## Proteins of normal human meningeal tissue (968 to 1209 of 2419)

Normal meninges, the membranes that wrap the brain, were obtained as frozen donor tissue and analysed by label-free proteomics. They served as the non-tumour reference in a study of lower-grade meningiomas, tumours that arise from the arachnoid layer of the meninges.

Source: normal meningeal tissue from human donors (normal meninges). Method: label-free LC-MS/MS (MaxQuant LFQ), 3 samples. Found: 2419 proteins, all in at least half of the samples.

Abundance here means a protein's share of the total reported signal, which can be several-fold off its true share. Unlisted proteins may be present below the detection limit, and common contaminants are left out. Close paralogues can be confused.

FAM98B (Protein FAM98B): 65 ppm; OGN (Mimecan): 65 ppm; TPR (Nucleoprotein TPR): 65 ppm; CUL1 (Cullin-1): 65 ppm; CLIP2 (CAP-Gly domain-containing linker protein 2): 65 ppm; IARS2 (Isoleucine--tRNA ligase, mitochondrial): 65 ppm; DAG1 (Dystroglycan 1): 65 ppm; TXNL1 (Thioredoxin-like protein 1): 65 ppm.
SCAMP5 (Secretory carrier-associated membrane protein 5): 65 ppm, detected in 2 of 3; VARS1 (Valine--tRNA ligase): 65 ppm; MPST (3-mercaptopyruvate sulfurtransferase): 65 ppm, detected in 2 of 3; AKAP12 (A-kinase anchor protein 12): 65 ppm; NDUFS5 (NADH dehydrogenase [ubiquinone] iron-sulfur protein 5): 64 ppm; TECR (Very-long-chain enoyl-CoA reductase): 64 ppm; ADAM22 (Disintegrin and metalloproteinase domain-containing protein 22): 64 ppm, detected in 2 of 3; SBDS (Ribosome maturation protein SBDS): 64 ppm.
ARPC5L (Actin-related protein 2/3 complex subunit 5-like protein): 64 ppm; HDHD2 (Haloacid dehalogenase-like hydrolase domain-containing protein 2): 63 ppm; MYH14 (Myosin-14): 63 ppm; CMBL (Carboxymethylenebutenolidase homolog): 63 ppm; GET3 (ATPase GET3): 62 ppm; EFHD2 (EF-hand domain-containing protein D2): 62 ppm; AGO2 (Protein argonaute-2): 62 ppm; EIF2S1 (Eukaryotic translation initiation factor 2 subunit 1): 62 ppm.
MTPN (Myotrophin): 62 ppm; DST (Dystonin): 62 ppm; BDH2 (Dehydrogenase/reductase SDR family member 6): 62 ppm; RAP2B (Ras-related protein Rap-2b): 62 ppm; PFAS (Phosphoribosylformylglycinamidine synthase): 61 ppm; MYDGF (Myeloid-derived growth factor): 61 ppm; FN3KRP (Ketosamine-3-kinase): 61 ppm; RIDA (2-iminobutanoate/2-iminopropanoate deaminase): 61 ppm.
GRB2 (Growth factor receptor-bound protein 2): 61 ppm; PTGR1 (Prostaglandin reductase 1): 61 ppm; CTNNA1 (Catenin alpha-1): 61 ppm; PPP1R12A (Protein phosphatase 1 regulatory subunit 12A): 60 ppm; RTCB (RNA-splicing ligase RtcB homolog): 60 ppm; EML2 (Echinoderm microtubule-associated protein-like 2): 60 ppm; RPE (Ribulose-phosphate 3-epimerase): 60 ppm, detected in 2 of 3; PRXL2A (Peroxiredoxin-like 2A): 60 ppm.
USP14 (Ubiquitin carboxyl-terminal hydrolase 14): 60 ppm; PYGL (Glycogen phosphorylase, liver form): 60 ppm; ERMP1 (Endoplasmic reticulum metallopeptidase 1): 59 ppm; PDLIM7 (PDZ and LIM domain protein 7): 59 ppm; SCCPDH (Saccharopine dehydrogenase-like oxidoreductase): 59 ppm; ATP5F1D (ATP synthase F(1) complex subunit delta, mitochondrial): 59 ppm, detected in 2 of 3; RPL28 (Large ribosomal subunit protein eL28): 59 ppm; GNPDA1 (Glucosamine-6-phosphate deaminase 1): 58 ppm.
NEGR1 (Neuronal growth regulator 1): 58 ppm; PSME1 (Proteasome activator complex subunit 1): 58 ppm; TBCA (Tubulin-specific chaperone A): 58 ppm; PFN2 (Profilin): 58 ppm, detected in 2 of 3; RPL17 (Large ribosomal subunit protein uL22): 57 ppm; CRIP1 (Cysteine-rich protein 1): 57 ppm, detected in 2 of 3; RAB5B (Ras-related protein Rab-5B): 57 ppm; PTPN11 (Tyrosine-protein phosphatase non-receptor type 11): 57 ppm.
FLOT2 (Flotillin-2): 57 ppm; SERPINB1 (Leukocyte elastase inhibitor): 57 ppm; AASS (Alpha-aminoadipic semialdehyde synthase, mitochondrial): 57 ppm, detected in 2 of 3; HNRNPR (Heterogeneous nuclear ribonucleoprotein R): 57 ppm; EEF1G (Elongation factor 1-gamma): 57 ppm; FKBP2 (Peptidyl-prolyl cis-trans isomerase FKBP2): 57 ppm; BIN1 (Myc box-dependent-interacting protein 1): 57 ppm; GPD1L (Glycerol-3-phosphate dehydrogenase 1-like protein): 56 ppm.
FBXO2 (F-box only protein 2): 55 ppm; KIF5B (Kinesin-1 heavy chain): 55 ppm; PSMD13 (26S proteasome non-ATPase regulatory subunit 13): 55 ppm; KLKB1 (Plasma kallikrein): 55 ppm, detected in 2 of 3; DCLK1 (Serine/threonine-protein kinase DCLK1): 55 ppm; ITGA7 (Integrin alpha-7): 55 ppm; CADM2 (Cell adhesion molecule 2): 55 ppm; CMPK1 (UMP-CMP kinase): 55 ppm.
EIF2S3/EIF2S3B (Eukaryotic translation initiation factor 2 subunit 3): 55 ppm; TOMM70 (Mitochondrial import receptor subunit TOM70): 54 ppm; AP3B2 (AP-3 complex subunit beta-2): 54 ppm, detected in 2 of 3; NDRG4 (NDRG family member 4, isoform CRA_b): 54 ppm; GPD2 (Glycerol-3-phosphate dehydrogenase, mitochondrial): 54 ppm; GLTP (Glycolipid transfer protein): 54 ppm; CTNNB1 (Catenin beta-1): 54 ppm; AP2S1 (AP-2 complex subunit sigma): 54 ppm.
GGCT (Gamma-glutamylcyclotransferase): 54 ppm; DPYSL4 (Dihydropyrimidinase-related protein 4): 54 ppm; PGM2L1 (Glucose 1,6-bisphosphate synthase): 53 ppm; CLDN11 (Claudin-11): 53 ppm; CNTNAP2 (Contactin-associated protein-like 2): 53 ppm; TFAM (Transcription factor A, mitochondrial): 53 ppm; AHSG (Alpha-2-HS-glycoprotein): 53 ppm, detected in 2 of 3; CFHR1 (Complement factor H-related protein 1): 53 ppm, detected in 2 of 3.
DSP (Desmoplakin): 53 ppm; SAR1A (Small COPII coat GTPase SAR1A): 53 ppm; AMBP (Protein AMBP): 53 ppm; CZIB (CXXC motif containing zinc binding protein): 52 ppm; ADSL (Adenylosuccinate lyase): 52 ppm, detected in 2 of 3; NDUFS7 (NADH dehydrogenase [ubiquinone] iron-sulfur protein 7, mitochondrial): 52 ppm; PSMD3 (26S proteasome non-ATPase regulatory subunit 3): 52 ppm; PRKACA (cAMP-dependent protein kinase catalytic subunit alpha): 52 ppm.
SNX6 (Sorting nexin-6): 52 ppm; GSTM1 (Glutathione S-transferase Mu 1): 52 ppm; SEPTIN6 (Septin-6): 52 ppm, detected in 2 of 3; SLC6A17 (Sodium-dependent neutral amino acid transporter SLC6A17): 52 ppm; RPS11 (Small ribosomal subunit protein uS17): 52 ppm, detected in 2 of 3; PTGES2 (Prostaglandin E synthase 2): 52 ppm; USP9X (Ubiquitin carboxyl-terminal hydrolase 9X): 51 ppm; AKR1C2 (Aldo-keto reductase family 1 member C2): 51 ppm.
NCALD (Neurocalcin-delta): 51 ppm; HNRNPAB (Heterogeneous nuclear ribonucleoprotein A/B): 51 ppm; TST (Thiosulfate sulfurtransferase): 51 ppm; MAPK3 (Mitogen-activated protein kinase 3): 51 ppm; SLC20A2 (Sodium-dependent phosphate transporter 2): 51 ppm; PPP2CA (Serine/threonine-protein phosphatase 2A catalytic subunit alpha isoform): 51 ppm; HSP90AB2P (Putative heat shock protein HSP 90-beta 2): 50 ppm; CD44 (CD44 antigen): 50 ppm.
CSTB (Cystatin-B): 50 ppm; PLP2 (Proteolipid protein 2): 50 ppm; LIMS1 (LIM and senescent cell antigen-like-containing domain protein 1): 50 ppm, detected in 2 of 3; RPL13 (Large ribosomal subunit protein eL13): 50 ppm; NT5E (5'-nucleotidase): 50 ppm; AK4 (Adenylate kinase 4, mitochondrial): 50 ppm, detected in 2 of 3; SSB (Lupus La protein): 50 ppm; BSCL2 (Seipin): 49 ppm.
YKT6 (Synaptobrevin homolog YKT6): 49 ppm; BPNT1 (3'(2'),5'-bisphosphate nucleotidase 1): 49 ppm; FKBP5 (Peptidyl-prolyl cis-trans isomerase FKBP5): 49 ppm; BSG (Basigin): 49 ppm; COPB2 (Coatomer subunit beta'): 49 ppm; PITPNB (Phosphatidylinositol transfer protein beta isoform): 49 ppm; NIT2 (Omega-amidase NIT2): 49 ppm; MAP1A (Microtubule-associated protein 1A): 49 ppm.
MTAP (S-methyl-5'-thioadenosine phosphorylase): 48 ppm; DYNLRB1 (Dynein light chain roadblock-type 1): 48 ppm; CADM3 (Cell adhesion molecule 3): 48 ppm; DARS1 (Aspartate--tRNA ligase, cytoplasmic): 48 ppm; MPC1 (Mitochondrial pyruvate carrier 1): 48 ppm; ESYT1 (Extended synaptotagmin-1): 48 ppm; ORM2 (Alpha-1-acid glycoprotein 2): 48 ppm, detected in 2 of 3; SSC5D (Soluble scavenger receptor cysteine-rich domain-containing protein SSC5D): 48 ppm.
SLC13A3 (Na(+)/dicarboxylate cotransporter 3): 47 ppm; CHCHD3 (MICOS complex subunit MIC19): 47 ppm; RPS5 (Small ribosomal subunit protein uS7): 47 ppm; SERPINB9 (Serpin B9): 47 ppm; PDLIM3 (PDZ and LIM domain protein 3): 47 ppm, detected in 2 of 3; PGRMC2 (Membrane-associated progesterone receptor component 2): 47 ppm; HMGCL (Hydroxymethylglutaryl-CoA lyase, mitochondrial): 47 ppm; SLC6A1 (Sodium- and chloride-dependent GABA transporter 1): 47 ppm.
GSS (Glutathione synthetase): 47 ppm; SPON1 (Spondin-1): 47 ppm; CAPS (Calcyphosin): 47 ppm; P0DOX2 (Immunoglobulin alpha-2 heavy chain): 47 ppm, detected in 2 of 3; TPD52L2 (Tumor protein D54): 47 ppm; TFG (Protein TFG): 47 ppm; FN3K (Fructosamine-3-kinase): 47 ppm; RHOB (Rho-related GTP-binding protein RhoB): 46 ppm.
ALDH3A2 (Aldehyde dehydrogenase family 3 member A2): 46 ppm; SYNCRIP (Heterogeneous nuclear ribonucleoprotein Q): 46 ppm; RAP2A (Ras-related protein Rap-2a): 46 ppm, detected in 2 of 3; ELOB (Elongin-B): 46 ppm; ELAPOR2 (Endosome/lysosome-associated apoptosis and autophagy regulator family member 2): 46 ppm, detected in 2 of 3; RPL23 (Large ribosomal subunit protein uL14): 46 ppm; B2RDX5 (cDNA, FLJ96812, highly similar to Homo sapiens threonyl-tRNA synthetase (TARS), mRNA): 45 ppm; CDIPT (CDP-diacylglycerol--inositol 3-phosphatidyltransferase): 45 ppm.
CDH13 (Cadherin-13): 45 ppm; COL4A2 (Collagen alpha-2(IV) chain): 45 ppm, detected in 2 of 3; ARPC1B (Actin-related protein 2/3 complex subunit 1B): 45 ppm, detected in 2 of 3; CTSB (Cathepsin B): 45 ppm; NPEPL1 (Probable aminopeptidase NPEPL1): 45 ppm, detected in 2 of 3; PDLIM1 (PDZ and LIM domain protein 1): 44 ppm; RAB8A (Ras-related protein Rab-8A): 44 ppm, detected in 2 of 3; ALDH16A1 (Aldehyde dehydrogenase family 16 member A1): 44 ppm, detected in 2 of 3.
SERBP1 (SERPINE1 mRNA-binding protein 1): 44 ppm; SNX3 (Sorting nexin-3): 44 ppm; NPC2 (NPC intracellular cholesterol transporter 2): 44 ppm, detected in 2 of 3; PDLIM5 (PDZ and LIM domain protein 5): 44 ppm; C1QA (Complement C1q subcomponent subunit A): 44 ppm, detected in 2 of 3; RPS15 (Small ribosomal subunit protein uS19): 44 ppm; CPLX2 (Complexin-2): 43 ppm; PMP2 (Myelin P2 protein): 43 ppm.
NRXN3 (Neurexin-3): 43 ppm, detected in 2 of 3; ACTR1B (Beta-centractin): 42 ppm; LETM1 (Mitochondrial proton/calcium exchanger protein): 42 ppm; RALB (Ras-related protein Ral-B): 42 ppm; ASRGL1 (Isoaspartyl peptidase/L-asparaginase): 42 ppm; DYNLL1 (Dynein light chain 1, cytoplasmic): 42 ppm; H3BND8 (Ubiquitin-specific protease 7 isoform): 42 ppm; GMPR2 (GMP reductase 2): 42 ppm, detected in 2 of 3.
RAB8B (Ras-related protein Rab-8B): 41 ppm; UBE2L3/UBE2L5 (Ubiquitin-conjugating enzyme E2 L3): 41 ppm; GPHN (Gephyrin): 41 ppm, detected in 2 of 3; ATP5MK (ATP synthase F(0) complex subunit k, mitochondrial): 41 ppm, detected in 2 of 3; PRPSAP2 (Phosphoribosyl pyrophosphate synthase-associated protein 2): 41 ppm; RAB21 (Ras-related protein Rab-21): 41 ppm, detected in 2 of 3; AK2 (Adenylate kinase 2, mitochondrial): 40 ppm; NACA (Nascent polypeptide-associated complex subunit alpha): 40 ppm.
CAV2 (Caveolin-2): 40 ppm, detected in 2 of 3; DDX39B (Spliceosome RNA helicase DDX39B): 40 ppm; RPS25 (Small ribosomal subunit protein eS25): 40 ppm; PNPO (Pyridoxine-5'-phosphate oxidase): 40 ppm; SARS1 (Serine--tRNA ligase, cytoplasmic): 40 ppm; CYFIP1 (Cytoplasmic FMR1-interacting protein 1): 39 ppm; RAB35 (Ras-related protein Rab-35): 39 ppm; EHD3 (EH domain-containing protein 3): 39 ppm.
SLC25A13 (Electrogenic aspartate/glutamate antiporter SLC25A13, mitochondrial): 39 ppm, detected in 2 of 3; MAT2A (S-adenosylmethionine synthase isoform type-2): 39 ppm; ELAVL1 (ELAV-like protein 1): 39 ppm; S100A6 (Protein S100-A6): 39 ppm, detected in 2 of 3; SUCLG1 (Succinate--CoA ligase [ADP/GDP-forming] subunit alpha, mitochondrial): 39 ppm; RRBP1 (Ribosome-binding protein 1): 39 ppm; ME1 (NADP-dependent malic enzyme): 39 ppm; CDC37 (Hsp90 co-chaperone Cdc37): 38 ppm.
MBOAT7 (Membrane-bound acylglycerophosphatidylinositol O-acyltransferase MBOAT7): 38 ppm; LPA (Apolipoprotein(a)): 38 ppm; CDK5 (Cyclin-dependent kinase 5): 38 ppm; HSPB1 (Heat shock protein beta-1): 38 ppm; DPP3 (Dipeptidyl peptidase 3): 38 ppm; NDUFC2/NDUFC2-KCTD14 (NADH dehydrogenase [ubiquinone] 1 subunit C2): 38 ppm, detected in 2 of 3; IFITM1 (Interferon induced transmembrane protein 1 (9-27), isoform CRA_a): 38 ppm, detected in 2 of 3; EPN1 (Epsin-1): 38 ppm.
SRP14 (Signal recognition particle 14 kDa protein): 38 ppm, detected in 2 of 3; LGI1 (Leucine-rich glioma-inactivated protein 1): 38 ppm, detected in 2 of 3; DHRS7 (Dehydrogenase/reductase SDR family member 7): 38 ppm; RPL36AL (Ribosomal protein eL42-like): 38 ppm, detected in 2 of 3; RANBP1 (Ran-specific GTPase-activating protein): 37 ppm; NDUFA7 (NADH dehydrogenase [ubiquinone] 1 alpha subcomplex subunit 7): 37 ppm; LAMP1 (Lysosome-associated membrane glycoprotein 1): 37 ppm; PECAM1 (Platelet endothelial cell adhesion molecule): 37 ppm, detected in 2 of 3.
FBN1 (Fibrillin-1): 37 ppm; MAPRE1 (Microtubule-associated protein RP/EB family member 1): 37 ppm; IGLL5/IGLC1 (Immunoglobulin lambda-1 light chain): 37 ppm, detected in 2 of 3; ACSS3 (Acyl-CoA synthetase short-chain family member 3, mitochondrial): 37 ppm; CROCC (Rootletin): 37 ppm; DCTN3 (Dynactin subunit 3): 37 ppm; DNPEP (Aspartyl aminopeptidase): 36 ppm, detected in 2 of 3; TWF2 (Twinfilin-2): 36 ppm.
RPL21 (Large ribosomal subunit protein eL21): 36 ppm; TSNAX (Translin-associated protein X): 36 ppm; CNN2 (Calponin-2): 36 ppm, detected in 2 of 3; COPS8 (COP9 signalosome complex subunit 8): 36 ppm; TMT1A (Thiol S-methyltransferase TMT1A): 36 ppm, detected in 2 of 3; ARHGAP1 (Rho GTPase-activating protein 1): 36 ppm; ACAN (Aggrecan core protein): 36 ppm, detected in 2 of 3; TBCD (cDNA FLJ61213, highly similar to Tubulin-specific chaperone D): 36 ppm, detected in 2 of 3.
CAB39L (Calcium-binding protein 39-like): 36 ppm; UBE2I (SUMO-conjugating enzyme UBC9): 36 ppm.